== Flagellum targeting protein kharon1 (Tc00.1047053508719.70) in Trypanosoma cruzi [Q4D3F7] ==

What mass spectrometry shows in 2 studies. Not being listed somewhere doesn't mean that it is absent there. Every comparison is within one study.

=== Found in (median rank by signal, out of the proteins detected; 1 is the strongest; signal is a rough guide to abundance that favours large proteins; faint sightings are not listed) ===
- amastigotes — #140 of 4700 (1 study)
- trypomastigotes — #190 of 3400 (1 study)
- epimastigotes — #1700 of 7500 (1 study)
- cultured cells — #940 of 1900 (1 study)

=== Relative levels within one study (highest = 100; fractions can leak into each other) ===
- amastigotes 100, trypomastigotes 69, epimastigotes 8

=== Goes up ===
- amastigote vs epimastigote stage [Trypanosoma cruzi CL Brener parasites]: 12x (n=8)